PPP4R3A-Venus affinity purification versus Venus alone in human OVCAR5 ovarian cancer cells

OVCAR5 ovarian cancer cells carrying an empty V5 control vector were transfected with Venus-tagged PPP4R3A or with Venus alone. The Venus-tagged proteins were affinity-purified from untreated cells. PPP4R3A (SMEK1) is a regulatory subunit of protein phosphatase 4, which acts in the DNA damage response and binds the cancer/testis antigen CT45.

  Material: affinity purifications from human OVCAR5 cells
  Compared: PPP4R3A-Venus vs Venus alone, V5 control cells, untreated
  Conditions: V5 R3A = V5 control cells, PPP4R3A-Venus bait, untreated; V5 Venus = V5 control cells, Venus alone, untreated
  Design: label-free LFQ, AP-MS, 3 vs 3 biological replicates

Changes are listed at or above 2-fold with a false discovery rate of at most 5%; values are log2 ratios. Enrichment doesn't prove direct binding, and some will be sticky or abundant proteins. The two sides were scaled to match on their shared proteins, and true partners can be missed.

Of 510 proteins tested, 55 were enriched.

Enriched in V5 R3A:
  LAMB3 (Laminin subunit beta-3); +4.1
  BSPRY (B box and SPRY domain-containing protein); +2.9
  ZC3H18 (Zinc finger CCCH domain-containing protein 18); +2.4
  SQLE (Squalene monooxygenase); +2.2
  CMPK2 (UMP-CMP kinase 2, mitochondrial); +1.6
  LAMC2 (Laminin subunit gamma-2); +1.6
  RCC1 (Regulator of chromosome condensation); +1.5
  PLK1 (Serine/threonine-protein kinase PLK1); +1.4
  PRPF19 (Pre-mRNA-processing factor 19); +1.3
  ELAVL1 (ELAV-like protein 1); +1.2
  VAPA (Vesicle-associated membrane protein-associated protein A); +1.2
  CBS (Cystathionine beta-synthase); +1.1

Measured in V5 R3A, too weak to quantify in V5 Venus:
  PPP4R3A (Serine/threonine-protein phosphatase 4 regulatory subunit 3A); 3/3 replicates
  PPP4R2 (Serine/threonine-protein phosphatase 4 regulatory subunit 2); 3/3 replicates
  PPP4C (Serine/threonine-protein phosphatase 4 catalytic subunit); 3/3 replicates
  CYC1 (Cytochrome c1, heme protein, mitochondrial); 3/3 replicates
  CKAP4 (Cytoskeleton-associated protein 4); 3/3 replicates
  MYO1B (Unconventional myosin-Ib); 3/3 replicates
  CALM1 (Calmodulin); 3/3 replicates
  PPA1 (Inorganic pyrophosphatase); 3/3 replicates
  MYO1D (Unconventional myosin-Id); 3/3 replicates
  PRPF38B (Pre-mRNA-splicing factor 38B); 3/3 replicates
  EPS8L2 (Epidermal growth factor receptor kinase substrate 8-like protein 2); 3/3 replicates
  ZNF207 (BUB3-interacting and GLEBS motif-containing protein ZNF207); 3/3 replicates
  YTHDF1 (YTH domain-containing family protein 1); 3/3 replicates
  LMNA (Prelamin-A/C); 3/3 replicates
  VPS28 (Vacuolar protein sorting-associated protein 28 homolog); 3/3 replicates
  HERC6 (Probable E3 ubiquitin-protein ligase HERC6); 3/3 replicates
  RRM1 (Ribonucleoside-diphosphate reductase large subunit); 3/3 replicates
  USP18 (Ubl carboxyl-terminal hydrolase 18); 3/3 replicates
  RNGTT (mRNA-capping enzyme); 3/3 replicates
  PDCD6IP (Programmed cell death 6-interacting protein); 3/3 replicates
  PCYT1A (Choline-phosphate cytidylyltransferase A); 3/3 replicates
  RPS6KA4 (Ribosomal protein S6 kinase alpha-4); 3/3 replicates
  PPP2R2A/PPP2R2D/PPP2R2B (Serine/threonine-protein phosphatase 2A 55 kDa regulatory subunit B alpha isoform); 3/3 replicates
  FARS2 (Phenylalanine--tRNA ligase, mitochondrial); 3/3 replicates
  DNAJC2 (DnaJ homolog subfamily C member 2); 3/3 replicates
  CTBP2 (C-terminal-binding protein 2); 3/3 replicates
  BTF3 (Transcription factor BTF3); 3/3 replicates
  ABHD14B (Putative protein-lysine deacylase ABHD14B); 3/3 replicates
  EZR (Ezrin); 3/3 replicates
  YME1L1 (ATP-dependent zinc metalloprotease YME1L1); 3/3 replicates
  HSPBP1 (Hsp70-binding protein 1); 3/3 replicates
  RANBP1 (Ran-specific GTPase-activating protein); 3/3 replicates
  METTL2A/METTL2B (tRNA N(3)-cytidine methyltransferase METTL2A); 3/3 replicates
  RIGI (Antiviral innate immune response receptor RIG-I); 3/3 replicates
  WDR74 (WD repeat-containing protein 74); 3/3 replicates
  MSH2 (DNA mismatch repair protein Msh2); 3/3 replicates
  UMPS (Uridine 5'-monophosphate synthase); 3/3 replicates
  IVNS1ABP (Influenza virus NS1A-binding protein); 3/3 replicates
  HEXIM1 (Protein HEXIM1); 3/3 replicates
  FSCN1 (Fascin); 3/3 replicates
  PCNA (Proliferating cell nuclear antigen); 3/3 replicates
  RPN1 (Dolichyl-diphosphooligosaccharide--protein glycosyltransferase subunit 1); 3/3 replicates
  LRPPRC (Leucine-rich PPR motif-containing protein, mitochondrial); 3/3 replicates

The PP4 catalytic subunit PPP4C and the regulatory subunit PPP4R2 were recovered only with the PPP4R3A bait, confirming that an intact PP4 complex was purified. The class I myosins MYO1B and MYO1D and calmodulin, which serves as their light chain, also co-purified.